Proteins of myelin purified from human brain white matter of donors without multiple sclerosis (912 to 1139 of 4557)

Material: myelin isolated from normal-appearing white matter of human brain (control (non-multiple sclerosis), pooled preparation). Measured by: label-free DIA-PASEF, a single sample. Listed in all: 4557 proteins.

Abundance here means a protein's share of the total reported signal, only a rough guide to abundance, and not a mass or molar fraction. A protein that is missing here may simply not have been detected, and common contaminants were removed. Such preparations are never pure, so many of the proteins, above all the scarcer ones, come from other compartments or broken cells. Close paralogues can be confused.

912. HMOX2 (Heme oxygenase 2); 190 ppm
913. STOML2 (Stomatin-like protein 2, mitochondrial); 190 ppm
914. ALDH9A1 (4-trimethylaminobutyraldehyde dehydrogenase); 190 ppm
915. WDR11 (WD repeat-containing protein 11); 190 ppm
916. SH3GL2 (Endophilin-A1); 190 ppm
917. SH3GLB2 (Endophilin-B2); 190 ppm
918. AKR1C2 (Aldo-keto reductase family 1 member C2); 190 ppm
919. ASPA (Aspartoacylase); 190 ppm
920. BIRC6 (Dual E2 ubiquitin-conjugating enzyme/E3 ubiquitin-protein ligase BIRC6); 190 ppm
921. FGF1 (Fibroblast growth factor 1); 190 ppm
922. COG4 (Conserved oligomeric Golgi complex subunit 4); 190 ppm
923. AK4 (Adenylate kinase 4, mitochondrial); 190 ppm
924. NTM (Neurotrimin); 190 ppm
925. PTPN1 (Tyrosine-protein phosphatase non-receptor type 1); 190 ppm
926. SESTD1 (SEC14 domain and spectrin repeat-containing protein 1); 180 ppm
927. CDH2 (Cadherin-2); 180 ppm
928. SNX27 (Sorting nexin-27); 180 ppm
929. ABCF2 (ATP-binding cassette sub-family F member 2); 180 ppm
930. EMC3 (ER membrane protein complex subunit 3); 180 ppm
931. PITPNA (Phosphatidylinositol transfer protein alpha isoform); 180 ppm
932. SNX18 (Sorting nexin-18); 180 ppm
933. VPS26A (Vacuolar protein sorting-associated protein 26A); 180 ppm
934. DLG2 (Disks large homolog 2); 180 ppm
935. G6PD (Glucose-6-phosphate 1-dehydrogenase); 180 ppm
936. ERP29 (Endoplasmic reticulum resident protein 29); 180 ppm
937. TRIM36 (E3 ubiquitin-protein ligase TRIM36); 180 ppm
938. PLAAT3 (Phospholipase A and acyltransferase 3); 180 ppm
939. SKIC8 (Superkiller complex protein 8); 180 ppm
940. CSDE1 (Cold shock domain-containing protein E1); 180 ppm
941. MAP1LC3A (Microtubule-associated protein 1 light chain 3 alpha); 180 ppm
942. GUK1 (Guanylate kinase); 180 ppm
943. P2RX7 (P2X purinoceptor 7); 180 ppm
944. PDHX (Pyruvate dehydrogenase protein X component, mitochondrial); 180 ppm
945. RPL7 (Large ribosomal subunit protein uL30); 180 ppm
946. STX12 (Syntaxin-12); 180 ppm
947. RAB21 (Ras-related protein Rab-21); 180 ppm
948. EEA1 (Early endosome antigen 1); 180 ppm
949. ZMPSTE24 (CAAX prenyl protease 1 homolog); 180 ppm
950. DNM1L (Dynamin-1-like protein); 180 ppm
951. EPHA4 (Ephrin type-A receptor 4); 180 ppm
952. NDUFS7 (NADH dehydrogenase [ubiquinone] iron-sulfur protein 7, mitochondrial); 180 ppm
953. TMEM65 (Transmembrane protein 65); 180 ppm
954. DUSP26 (Dual specificity protein phosphatase 26); 180 ppm
955. IPO7 (Importin-7); 180 ppm
956. NDRG1 (Protein NDRG1); 180 ppm
957. IDH3G (Isocitrate dehydrogenase [NAD] subunit gamma, mitochondrial); 180 ppm
958. ABCC8 (ATP-binding cassette sub-family C member 8); 180 ppm
959. VPS33B (Vacuolar protein sorting-associated protein 33B); 180 ppm
960. ATG3 (Ubiquitin-like-conjugating enzyme ATG3); 180 ppm
961. DHRS7 (Dehydrogenase/reductase SDR family member 7); 180 ppm
962. AP3B2 (AP-3 complex subunit beta-2); 180 ppm
963. PHYHIPL (Phytanoyl-CoA hydroxylase-interacting protein-like); 180 ppm
964. CAP1 (Adenylyl cyclase-associated protein 1); 180 ppm
965. MARCKSL1 (MARCKS-related protein); 180 ppm
966. M6PR (Cation-dependent mannose-6-phosphate receptor); 180 ppm
967. CKM (Creatine kinase M-type); 180 ppm
968. MT-ND1 (NADH-ubiquinone oxidoreductase chain 1); 180 ppm
969. ABCA8 (ABC-type organic anion transporter ABCA8); 180 ppm
970. LRPPRC (Leucine-rich PPR motif-containing protein, mitochondrial); 180 ppm
971. CPM (Carboxypeptidase M); 180 ppm
972. TMED9 (Transmembrane emp24 domain-containing protein 9); 180 ppm
973. SDCBP (Syntenin-1); 170 ppm
974. DPM1 (Dolichol-phosphate mannosyltransferase subunit 1); 170 ppm
975. RPS20 (Small ribosomal subunit protein uS10); 170 ppm
976. MICAL3 ([F-actin]-monooxygenase MICAL3); 170 ppm
977. PPFIBP1 (Liprin-beta-1); 170 ppm
978. NUDT2 (Bis(5'-nucleosyl)-tetraphosphatase [asymmetrical]); 170 ppm
979. EXOC5 (Exocyst complex component 5); 170 ppm
980. PCCB (Propionyl-CoA carboxylase beta chain, mitochondrial); 170 ppm
981. SLC8A1 (Sodium/calcium exchanger 1); 170 ppm
982. RAB6A (Ras-related protein Rab-6A); 170 ppm
983. CPNE1 (Copine-1); 170 ppm
984. UBE2L3 (Ubiquitin-conjugating enzyme E2 L3); 170 ppm
985. KCNJ10 (ATP-sensitive inward rectifier potassium channel 10); 170 ppm
986. INPP1 (Inositol polyphosphate 1-phosphatase); 170 ppm
987. AIMP1 (Aminoacyl tRNA synthase complex-interacting multifunctional protein 1); 170 ppm
988. TJP1 (Tight junction protein 1); 170 ppm
989. SFXN3 (Sideroflexin-3); 170 ppm
990. APBB1 (Amyloid beta precursor protein binding family B member 1); 170 ppm
991. SLC25A13 (Electrogenic aspartate/glutamate antiporter SLC25A13, mitochondrial); 170 ppm
992. ADH5 (Alcohol dehydrogenase class-3); 170 ppm
993. HRAS (GTPase HRas); 170 ppm
994. SCN4B (Sodium channel regulatory subunit beta-4); 170 ppm
995. CPNE4 (Copine-4); 170 ppm
996. RPS18 (Small ribosomal subunit protein uS13); 170 ppm
997. IST1 (IST1 homolog); 170 ppm
998. CRYZ (Quinone oxidoreductase); 170 ppm
999. GPD1 (Glycerol-3-phosphate dehydrogenase [NAD(+)], cytoplasmic); 170 ppm
1000. TPP2 (Tripeptidyl-peptidase 2); 170 ppm
1001. HEXB (Beta-hexosaminidase subunit beta); 170 ppm
1002. PPIL3 (Peptidyl-prolyl cis-trans isomerase-like 3); 170 ppm
1003. UGT8 (2-hydroxyacylsphingosine 1-beta-galactosyltransferase); 170 ppm
1004. ECHS1 (Enoyl-CoA hydratase, mitochondrial); 170 ppm
1005. BCAP29 (B-cell receptor-associated protein 29); 170 ppm
1006. ENOPH1 (Enolase-phosphatase E1); 170 ppm
1007. NUDCD3 (NudC domain-containing protein 3); 170 ppm
1008. GDAP1L1 (Ganglioside-induced differentiation-associated protein 1-like 1); 170 ppm
1009. DDX3X (ATP-dependent RNA helicase DDX3X); 170 ppm
1010. YES1 (Tyrosine-protein kinase Yes); 170 ppm
1011. ARL2 (ADP-ribosylation factor-like protein 2); 170 ppm
1012. STX2 (Syntaxin-2); 170 ppm
1013. EIF2AK2 (Interferon-induced, double-stranded RNA-activated protein kinase); 170 ppm
1014. LETM1 (Mitochondrial proton/calcium exchanger protein); 170 ppm
1015. YKT6 (Synaptobrevin homolog YKT6); 170 ppm
1016. ITGA2 (Integrin alpha-2); 170 ppm
1017. CKAP4 (Cytoskeleton-associated protein 4); 170 ppm
1018. CAPZA1 (F-actin-capping protein subunit alpha-1); 170 ppm
1019. BRSK2 (Serine/threonine-protein kinase BRSK2); 170 ppm
1020. ITPR1 (Inositol 1,4,5-trisphosphate-gated calcium channel ITPR1); 170 ppm
1021. LPAR1 (Lysophosphatidic acid receptor 1); 170 ppm
1022. CD44 (CD44 antigen); 170 ppm
1023. PDP1 ([Pyruvate dehydrogenase [acetyl-transferring]]-phosphatase 1, mitochondrial); 170 ppm
1024. NSDHL (Sterol-4-alpha-carboxylate 3-dehydrogenase, decarboxylating); 170 ppm
1025. ATIC (Bifunctional purine biosynthesis protein ATIC); 160 ppm
1026. PSMA3 (Proteasome subunit alpha type-3); 160 ppm
1027. MIEN1 (Migration and invasion enhancer 1); 160 ppm
1028. APRT (Adenine phosphoribosyltransferase); 160 ppm
1029. ERLIN2 (Erlin-2); 160 ppm
1030. SPIRE1 (Protein spire homolog 1); 160 ppm
1031. NIPSNAP3B (Protein NipSnap homolog 3B); 160 ppm
1032. S100A13 (Protein S100-A13); 160 ppm
1033. PIK3C3 (Phosphatidylinositol 3-kinase catalytic subunit type 3); 160 ppm
1034. PHKB (Phosphorylase b kinase regulatory subunit beta); 160 ppm
1035. DDX6 (Probable ATP-dependent RNA helicase DDX6); 160 ppm
1036. YME1L1 (ATP-dependent zinc metalloprotease YME1L1); 160 ppm
1037. PLIN3 (Perilipin-3); 160 ppm
1038. SORD (Sorbitol dehydrogenase); 160 ppm
1039. SLC1A4 (Neutral amino acid transporter A); 160 ppm
1040. PDIA4 (Protein disulfide-isomerase A4); 160 ppm
1041. PLPP3 (Phospholipid phosphatase 3); 160 ppm
1042. ARHGAP23 (Rho GTPase-activating protein 23); 160 ppm
1043. TMED2 (Transmembrane emp24 domain-containing protein 2); 160 ppm
1044. PCYT2 (Ethanolamine-phosphate cytidylyltransferase); 160 ppm
1045. PEX5L (PEX5-related protein); 160 ppm
1046. DMXL2 (DmX-like protein 2); 160 ppm
1047. PPIF (Peptidyl-prolyl cis-trans isomerase F, mitochondrial); 160 ppm
1048. STIP1 (Stress-induced-phosphoprotein 1); 160 ppm
1049. MAP2K4 (Dual specificity mitogen-activated protein kinase kinase 4); 160 ppm
1050. VPS33A (Vacuolar protein sorting-associated protein 33A); 160 ppm
1051. RPL12 (Large ribosomal subunit protein uL11); 160 ppm
1052. BST1 (ADP-ribosyl cyclase/cyclic ADP-ribose hydrolase 2); 160 ppm
1053. DNAJB4 (DnaJ homolog subfamily B member 4); 160 ppm
1054. GDPD1 (Lysophospholipase D GDPD1); 160 ppm
1055. FKBP4 (Peptidyl-prolyl cis-trans isomerase FKBP4); 160 ppm
1056. MINDY1 (Ubiquitin carboxyl-terminal hydrolase MINDY-1); 160 ppm
1057. MESD (LRP chaperone MESD); 160 ppm
1058. PMPCA (Mitochondrial-processing peptidase subunit alpha); 160 ppm
1059. RPL27 (Large ribosomal subunit protein eL27); 160 ppm
1060. RPS13 (Small ribosomal subunit protein uS15); 160 ppm
1061. UGP2 (UTP--glucose-1-phosphate uridylyltransferase); 160 ppm
1062. MPC2 (Mitochondrial pyruvate carrier 2); 160 ppm
1063. FXR1 (RNA-binding protein FXR1); 160 ppm
1064. VPS29 (Vacuolar protein sorting-associated protein 29); 160 ppm
1065. ARHGAP35 (Rho GTPase-activating protein 35); 160 ppm
1066. TRIM25 (E3 ubiquitin/ISG15 ligase TRIM25); 160 ppm
1067. TMED1 (Transmembrane emp24 domain-containing protein 1); 160 ppm
1068. GSTT1 (Glutathione S-transferase theta-1); 160 ppm
1069. MTHFD1L (Monofunctional C1-tetrahydrofolate synthase, mitochondrial); 160 ppm
1070. RAB9A (Ras-related protein Rab-9A); 160 ppm
1071. TM9SF3 (Transmembrane 9 superfamily member 3); 160 ppm
1072. PMVK (Phosphomevalonate kinase); 160 ppm
1073. LAMTOR3 (Ragulator complex protein LAMTOR3); 160 ppm
1074. FSD1 (Fibronectin type III and SPRY domain-containing protein 1); 160 ppm
1075. KPNA1 (Importin subunit alpha-5); 160 ppm
1076. ATP5IF1 (ATPase inhibitor, mitochondrial); 160 ppm
1077. DLG1 (Disks large homolog 1); 160 ppm
1078. TMT1A (Thiol S-methyltransferase TMT1A); 160 ppm
1079. TNPO1 (Transportin-1); 150 ppm
1080. HCN1 (Potassium/sodium hyperpolarization-activated cyclic nucleotide-gated channel 1); 150 ppm
1081. MTHFD1 (C-1-tetrahydrofolate synthase, cytoplasmic); 150 ppm
1082. CAMKK2 (Calcium/calmodulin-dependent protein kinase kinase 2); 150 ppm
1083. VPS13D (Intermembrane lipid transfer protein VPS13D); 150 ppm
1084. NPC2 (NPC intracellular cholesterol transporter 2); 150 ppm
1085. GNL1 (Guanine nucleotide-binding protein-like 1); 150 ppm
1086. NTPCR (Cancer-related nucleoside-triphosphatase); 150 ppm
1087. GARS1 (Glycine--tRNA ligase); 150 ppm
1088. OXR1 (Oxidation resistance protein 1); 150 ppm
1089. CKAP5 (Cytoskeleton-associated protein 5); 150 ppm
1090. RPLP0 (Large ribosomal subunit protein uL10); 150 ppm
1091. ARPC1A (Actin-related protein 2/3 complex subunit 1A); 150 ppm
1092. HDHD2 (Haloacid dehalogenase-like hydrolase domain-containing protein 2); 150 ppm
1093. SKP1 (S-phase kinase-associated protein 1); 150 ppm
1094. PCYOX1 (Prenylcysteine oxidase 1); 150 ppm
1095. SCN2B (Sodium channel regulatory subunit beta-2); 150 ppm
1096. GAK (Cyclin-G-associated kinase); 150 ppm
1097. ESD (S-formylglutathione hydrolase); 150 ppm
1098. TIMMDC1 (Complex I assembly factor TIMMDC1, mitochondrial); 150 ppm
1099. CNPY2 (Protein canopy homolog 2); 150 ppm
1100. GABARAPL2 (Gamma-aminobutyric acid receptor-associated protein-like 2); 150 ppm
1101. PIGK (GPI-anchor transamidase); 150 ppm
1102. MTPN (Myotrophin); 150 ppm
1103. HAGH (Hydroxyacylglutathione hydrolase, mitochondrial); 150 ppm
1104. BSCL2 (Seipin); 150 ppm
1105. ECH1 (Delta(3,5)-Delta(2,4)-dienoyl-CoA isomerase, mitochondrial); 150 ppm
1106. SNX1 (Sorting nexin-1); 150 ppm
1107. HDLBP (Vigilin); 150 ppm
1108. ADAM11 (Disintegrin and metalloproteinase domain-containing protein 11); 150 ppm
1109. RAB3A (Ras-related protein Rab-3A); 150 ppm
1110. MSN (Moesin); 150 ppm
1111. MAP2K1 (Dual specificity mitogen-activated protein kinase kinase 1); 150 ppm
1112. PAK4 (Serine/threonine-protein kinase PAK 4); 150 ppm
1113. DUSP23 (Dual specificity protein phosphatase 23); 150 ppm
1114. SYN2 (Synapsin-2); 150 ppm
1115. TSC22D4 (TSC22 domain family protein 4); 150 ppm
1116. GOLGA3 (Golgin subfamily A member 3); 150 ppm
1117. CHMP6 (Charged multivesicular body protein 6); 150 ppm
1118. TIMM44 (Mitochondrial import inner membrane translocase subunit TIM44); 150 ppm
1119. ST13 (Hsc70-interacting protein); 150 ppm
1120. SNCG (Gamma-synuclein); 150 ppm
1121. SEPSECS (O-phosphoseryl-tRNA(Sec) selenium transferase); 150 ppm
1122. MTCH1 (Mitochondrial carrier homolog 1); 150 ppm
1123. SDR39U1 (Epimerase family protein SDR39U1); 150 ppm
1124. IGSF11 (Immunoglobulin superfamily member 11); 150 ppm
1125. TEX2 (Testis-expressed protein 2); 150 ppm
1126. CACYBP (Calcyclin-binding protein); 150 ppm
1127. CPNE5 (Copine-5); 150 ppm
1128. PRPS1 (Ribose-phosphate pyrophosphokinase 1); 150 ppm
1129. BROX (BRO1 domain-containing protein BROX); 150 ppm
1130. CORO1A (Coronin-1A); 150 ppm
1131. SELENBP1 (Methanethiol oxidase); 150 ppm
1132. CLASP1 (CLIP-associating protein 1); 150 ppm
1133. HIP1 (Huntingtin-interacting protein 1); 150 ppm
1134. RAB39B (Ras-related protein Rab-39B); 150 ppm
1135. NIPSNAP3A (Protein NipSnap homolog 3A); 150 ppm
1136. DCTN3 (Dynactin subunit 3); 150 ppm
1137. MAPK8IP3 (C-Jun-amino-terminal kinase-interacting protein 3); 150 ppm
1138. GBA2 (Non-lysosomal glucosylceramidase); 150 ppm
1139. RTCB (RNA-splicing ligase RtcB homolog); 150 ppm